mon2 – Protein MON2 homolog, Drosophila melanogaster

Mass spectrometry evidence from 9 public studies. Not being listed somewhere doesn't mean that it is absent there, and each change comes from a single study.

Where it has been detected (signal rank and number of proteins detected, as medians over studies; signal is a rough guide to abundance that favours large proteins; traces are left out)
- S2R+ cells  #610 of 4200 (1 study)
- testis  #1900 of 5700 (1 study)
- prepupa  #2700 of 6900 (1 study)
- head  #2700 of 5300 (3 studies, 2200 to 3200)
- larva  #3000 of 5000 (1 study)

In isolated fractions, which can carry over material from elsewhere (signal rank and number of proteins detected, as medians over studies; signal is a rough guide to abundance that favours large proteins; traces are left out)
- S2 cells, lipid droplets  #500 of 4100 (1 study)

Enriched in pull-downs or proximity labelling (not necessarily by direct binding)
- active TurboID-Rab2 Q65L vs inactive TurboID-Rab2 S20N, in streptavidin pull-downs of biotinylated proteins from flies with pan-neuronal expression of TurboID-Rab2: 22x (n=4)
- MIM-Emerald pull-down vs yw control pull-down, in anti-GFP pull-downs from salivary glands of third instar Drosophila melanogaster larvae: 4.3x (n=4)